## Xenopus tropicalis srm, Spermidine synthase

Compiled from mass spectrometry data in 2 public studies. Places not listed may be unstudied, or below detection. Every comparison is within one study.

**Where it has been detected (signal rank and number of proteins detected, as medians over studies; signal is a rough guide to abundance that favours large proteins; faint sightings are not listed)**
embryo  #570 of 1900 (1 study)
toe tip  #950 of 2300 (1 study)
back skin  #910 of 2100 (1 study)
toe tip with claw  #1200 of 2100 (1 study)